Adgrl2, Adhesion G protein-coupled receptor L2, Mus musculus

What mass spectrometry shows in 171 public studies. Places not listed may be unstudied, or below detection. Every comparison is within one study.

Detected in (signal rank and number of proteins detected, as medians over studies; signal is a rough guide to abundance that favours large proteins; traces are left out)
* brainstem; rank 720 of 3300 (1 study)
* liver endothelial cells; rank 980 of 4100 (1 study)
* liver sinusoidal endothelial cells; rank 1600 of 6500 (1 study)
* glomerular endothelial cells; rank 1600 of 4000 (1 study)
* somites; rank 2200 of 7500 (1 study)
* B16-F10 cells; rank 2200 of 7400 (1 study)
* primary neurons; rank 2500 of 9200 (1 study)
* anterior presomitic mesoderm; rank 2400 of 7500 (1 study)
* mIMCD3 cells; rank 2000 of 5400 (1 study)
* cerebrospinal fluid; rank 1200 of 1900 (3 studies, 1200 to 1300)
* cerebral cortex; rank 2500 of 6800 (6 studies, 1400 to 3300)
* kidney glomerulus; rank 2900 of 8800 (1 study)
* skin fibroblasts; rank 2300 of 5400 (1 study)
* glomeruli; rank 3100 of 9700 (1 study)
* small intestine; rank 2700 of 6900 (1 study)
* thalamus; rank 3100 of 8800 (1 study)
* prefrontal cortex; rank 2700 of 6200 (3 studies, 2700 to 3000)
* glomerulus; rank 2700 of 6200 (4 studies, 2000 to 4000)
* LM3 cells; rank 2600 of 5800 (1 study)
* posterior presomitic mesoderm; rank 3100 of 7400 (1 study)
* embryonic fibroblasts; rank 3000 of 6800 (12 studies, middle half 2200 to 3800)
* fibroblasts; rank 3000 of 6400 (2 studies, 2700 to 3200)
* striatum; rank 3100 of 6500 (5 studies, 2600 to 3700)
* lung; rank 3200 of 7000 (9 studies, middle half 3200 to 3800)
* embryo head; rank 3400 of 7400 (1 study)
* head; rank 3100 of 5800 (1 study)
* NIH-3T3 cells; rank 3200 of 6200 (2 studies, 2100 to 4400)
* pancreatic cancer cells; rank 3500 of 7100 (1 study)
* mesangial cells; rank 2400 of 3500 (1 study)
* CD8+ T cells; rank 3600 of 7700 (1 study)
* cortical neurons; rank 3500 of 6900 (3 studies, 2900 to 3600)
* embryo; rank 3200 of 5700 (1 study)
* CLU177 cells; rank 2800 of 4100 (1 study)
* cardiomyocytes; rank 3300 of 5800 (2 studies)
* bEnd.3 cells; rank 3300 of 5300 (2 studies, 3000 to 3500)
* B16 cells; rank 3400 of 5600 (1 study)
* kidney; rank 4100 of 8200 (2 studies, 3200 to 5000)
* hippocampus; rank 3800 of 6700 (11 studies, middle half 3400 to 4000)
* spinal cord neural stem cells; rank 3400 of 5400 (1 study)
* neocortex; rank 3300 of 5100 (1 study)
* gastruloids; rank 3500 of 5500 (1 study)
* tenocytes; rank 3700 of 6200 (1 study)
* retina; rank 3900 of 6700 (4 studies, 3000 to 4600)
* liver; rank 4100 of 7100 (20 studies, middle half 3500 to 4800)
* lung fibroblasts; rank 4100 of 7100 (1 study)
* cortex; rank 4000 of 6700 (1 study)
* brain; rank 3900 of 6100 (19 studies, middle half 2700 to 4200)
* heart left ventricle; rank 3600 of 5100 (1 study)
* hepatocytes; rank 3600 of 5300 (2 studies, 2700 to 4600)
* Neuro-2a cells; rank 4300 of 7200 (2 studies, 4000 to 4600)
* hepatoma cells; rank 4700 of 8600 (1 study)
* neural retina; rank 4000 of 6200 (2 studies, 3400 to 4700)
* colon epithelial cells; rank 4100 of 6200 (2 studies, 3100 to 5200)
* stomach; rank 4700 of 7700 (2 studies, 4400 to 4900)
* ovary; rank 4700 of 7900 (1 study)
* thoracic aorta; rank 4700 of 7900 (1 study)
* hippocampal neurons; rank 4700 of 7300 (2 studies, 4200 to 5300)
* hypothalamus; rank 4700 of 7100 (2 studies, 4400 to 5000)
* large intestine; rank 4900 of 7300 (1 study)
* subcutaneous white adipose tissue; rank 4900 of 7100 (2 studies, 4200 to 5600)
* jejunum; rank 5100 of 7600 (2 studies, 3400 to 6800)
* podocytes; rank 5100 of 7400 (1 study)
* IMG microglial cells; rank 5600 of 8300 (1 study)
* testis; rank 5900 of 8900 (2 studies, 4800 to 7000)
* colon; rank 6100 of 9400 (2 studies, 5500 to 6800)

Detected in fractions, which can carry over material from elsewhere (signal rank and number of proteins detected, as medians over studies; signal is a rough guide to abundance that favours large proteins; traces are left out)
* dermal microvascular endothelial cells, extracellular vesicles; rank 130 of 3300 (1 study)
* B16-F10 cells, extracellular vesicles; rank 170 of 1400 (2 studies, 150 to 190)
* B16-F1 cells, extracellular vesicles; rank 170 of 1500 (1 study)
* B16-F1R2 cells, extracellular vesicles; rank 180 of 1500 (1 study)
* cerebral cortex, synaptosomes; rank 710 of 8100 (1 study)
* embryonic stem cells, cell surface; rank 270 of 1000 (1 study)
* hippocampus, synaptosomes; rank 1100 of 8100 (1 study)
* brain, membranes; rank 1000 of 4600 (1 study)
* brain endothelial cells, extracellular vesicles; rank 1100 of 4900 (1 study)
* cerebral cortex, cytosol; rank 1600 of 8200 (1 study)
* cerebral cortex, synaptoneurosomes; rank 2100 of 8600 (1 study)
* hippocampus, cytosol; rank 2300 of 7800 (1 study)

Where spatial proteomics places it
* plasma membrane; cortical neurons, liver, E14TG2a cells

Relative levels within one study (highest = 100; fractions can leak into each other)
* glomerular endothelial cells 100, mesangial cells 33
* fractions of neural stem cells: nucleus 100, whole 47, cytosol 43
* frontal cortex 100, striatum 76, tectum 63, hippocampus 60, down to cerebellum 35
* fractions of 4T1 cells: small extracellular vesicles 100, motile vesicles 63, 2800 g pellet 56, large extracellular vesicles 42, down to blebbisomes 28

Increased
* trametinib plus nintedanib (3 days) vs untreated — secreted proteins in concentrated culture supernatant of mouse 9091 pancreatic cancer cells — 2.6× (n=3)
* trametinib plus nintedanib (7 days) vs untreated — secreted proteins in concentrated culture supernatant of mouse 9091 pancreatic cancer cells — 3.4× (n=3)
* Compound 27 Elovl1 inhibitor (5 days) vs vehicle — cytoplasmic fraction of bone marrow cells from INR leukemic mice co-cultured with bone marrow endothelial cells — 2.2× (n=3)
* Compound 27 Elovl1 inhibitor (7 days) vs vehicle — membrane fraction of bone marrow cells from INR leukemic mice co-cultured with bone marrow endothelial cells — 1.8× (n=3)
* epiblast-like cells (48 h differentiation) vs naive embryonic stem cells, both wild type — epiblast-like cells differentiated for 48 h from mouse J1 embryonic stem cells vs naive mouse J1 embryonic stem cells cultured in 2i/LIF — 2.2× (n=3)
* young plasma sEV injection vs PBS injection — hippocampus of 21-month-old male C57BL/6J mice — 4.3× (n=4)
* type 2 diabetes (DMSO vehicle) vs healthy control — hippocampus of adult mice — 5.4× (n=4)
* HCC recurrence vs no recurrence — distant normal liver tissue of mice with hepatocellular carcinoma — 3.8× (n=7)
* tirapazamine-resistant subline (kept in 5 µM tirapazamine) vs parental line — mouse MH22a hepatoma cells — 1.3× (n=3)
* P0 vs E17 — neocortex lysate of CD-1 mice — 1.7× (n=3)
* glutamatergic neuron-specific Fbxo7 knockout vs wild type — synaptic membrane fraction from striatum of mice — 1.5× (n=3)

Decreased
* day 3 vs day 0 of reprogramming, CYLD-deficient — mouse embryonic fibroblasts and early iPSC colonies during reprogramming with Yamanaka factors — 1.5× (n=3)
* cyclopiazonic acid (36 h) vs untreated — cranial motor neurons induced from mouse embryonic stem cells — 1.3× (n=2)
* medium from Atg7 knockout adipocytes vs medium from wild type adipocytes, both on high-fat diet — medium conditioned for 24 h by gonadal white adipose tissue adipocytes from high-fat-diet-fed mice — 3.9× (n=4)
* Foxn1 overexpression vs GFP control, both in normoxia — cultured mouse keratinocytes co-cultured with dermal fibroblasts — 1.7×
* Foxn1 overexpression vs GFP control, both in hypoxia — cultured mouse keratinocytes co-cultured with dermal fibroblasts — 1.8×
* Foxn1 overexpression in keratinocytes vs GFP control, both in hypoxia — conditioned medium of cultured mouse keratinocytes co-cultured with dermal fibroblasts — 1.6×
* Slc33a1 knockout with empty vector vs Slc33a1 cDNA add-back — Slc33a1 knockout KPK mouse lung cancer cells — 1.4× (n=3)
* hepatocyte Tsc1 knockout with RagA GTP vs wild type — livers of adult female mice after 24 h fasting — 1.4× (n=4)
* Mettl9 knockout vs wild type — neural stem cells differentiated in culture from mouse E14 embryonic stem cells — 1.9× (n=3)
* 24 h 2D culture of primary hepatocytes vs whole liver — primary hepatocytes isolated from liver of adult male C57BL/6NTac mice and 2D-cultured vs liver of adult male C57BL/6NTac mice — 1.8× (n=8)

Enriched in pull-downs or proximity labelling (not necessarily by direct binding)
* FZD4-BioID pull-down vs GFP-BioID pull-down — streptavidin pull-downs of V5-FZD4-BioID from mouse bEnd.3 brain endothelial cells vs streptavidin pull-downs of GFP-BioID from mouse bEnd.3 brain endothelial cells — 25× (n=2)
* PSD95 intrabody-TurboID vs control TurboID, wild-type mice, 1 month — biotinylated proteins captured from hippocampal CA1 pyramidal neurons of mice — 2.8× (n=4)
* PSD95 intrabody-TurboID vs control TurboID, AppNL-G-F mice, 1 month — biotinylated proteins captured from hippocampal CA1 pyramidal neurons of mice — 2.7× (n=4)
* PSD95 intrabody-TurboID vs control TurboID, wild-type mice, 6 months — biotinylated proteins captured from hippocampal CA1 pyramidal neurons of mice — 4× (n=4)
* PSD95 intrabody-TurboID vs control TurboID, AppNL-G-F mice, 6 months — biotinylated proteins captured from hippocampal CA1 pyramidal neurons of mice — 3× (n=4); this study has 2 more such comparisons
* anti-IgLON5 antibody-induced IgLON5 cluster proximity labeling vs control IgG labeling — primary hippocampal neurons from wild-type neonatal mice cultured to DIV12, biotinylated by antibody-guided proximity labeling — 3× (n=4)

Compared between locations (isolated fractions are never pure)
* cerebellum vs frontal cortex — Mus musculus — 2.9× lower (n=8)
* kidney vs brain — Mus musculus — 1.6× lower (n=2)
* liver vs brain — Mus musculus — 1.3× lower (n=2)
* lung vs liver, ZT7 — Mus musculus nuclear extract — 2× higher (n=3)
* lung vs liver, ZT10 — Mus musculus nuclear extract — 2.8× higher (n=3)
* mesangial cells vs endothelial cells — Mus musculus — 2.7× lower (n=5)
* nucleus vs whole cell input — mouse neural stem cells — 2× higher (n=4)
* nucleus vs cytosol — mouse neural stem cells — 2.3× higher (n=4)
* podocytes vs endothelial cells — Mus musculus — 11× lower (n=5)

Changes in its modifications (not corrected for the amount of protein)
* S1153 phosphorylation (Q8JZZ7): pilocarpine-induced status epilepticus vs mock treatment, both 4 h after, diazepam given to both — hippocampus of adult male C57BL/6N mice — 1.6× lower (n=4)
* S1423 phosphorylation (Q8JZZ7): HBSS starvation (1 h) vs fed DMEM, in ULK1-re-expressing cells — ULK1/ULK2 double knockout mouse embryonic fibroblasts — 2× lower (n=5)
* S1437 phosphorylation (Q8JZZ7): day 3 vs day 1 after plating, Erk1 R84H — mouse NIH3T3 cell clones stably expressing human Erk1 — 5.6× lower (n=3)
* S1437 phosphorylation (Q8JZZ7): BVD-523 vs no inhibitor, Erk1 R84S, day 3 — mouse NIH3T3 cell clones stably expressing human Erk1 — 2.3× lower (n=3)
* S1458 phosphorylation (Q8JZZ7): dexamethasone vs untreated, both insulin-stimulated — mouse 3T3-L1 adipocytes differentiated in culture — 2.2× lower (n=4)
* S1458 phosphorylation (Q8JZZ7): dexamethasone vs untreated, both unstimulated — mouse 3T3-L1 adipocytes differentiated in culture — 2.6× lower (n=4)
* T410 O-GalNAc glycosylation (Q8JZZ7): Galnt3 knockout vs wild type — submandibular gland of six-month-old male mice — 1.5× lower (n=2)
* T412 O-GalNAc glycosylation (Q8JZZ7): Galnt3 knockout vs wild type — submandibular gland of six-month-old female mice — 1.4× higher (n=2)
* T412 O-GalNAc glycosylation (Q8JZZ7): Galnt3 knockout vs wild type — submandibular gland of six-month-old male mice — 1.3× higher (n=2)
* Y1269 phosphotyrosine (Q8JZZ7): Fgfr2 lacking exon 18 vs full-length Fgfr2 — mouse NMuMG mammary epithelial cells stably expressing the indicated construct — quantified only in Fgfr2-FL (n=3)